== Drosophila melanogaster CAHbeta, Carbonic anhydrase ==

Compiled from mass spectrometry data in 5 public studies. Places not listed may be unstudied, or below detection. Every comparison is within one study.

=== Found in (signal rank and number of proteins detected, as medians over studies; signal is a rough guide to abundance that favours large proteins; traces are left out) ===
- head: rank 840 of 5300 (3 studies, 800 to 3700)

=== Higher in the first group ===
- fat body of third instar Drosophila melanogaster larvae; POLγ exonuclease-deficient mtDNA mutator vs tamas wild-type control: 1.7x (n=4)
- dissected guts of adult female Drosophila melanogaster; P. entomophila infection (16 h) vs uninfected: 1.8x (n=5)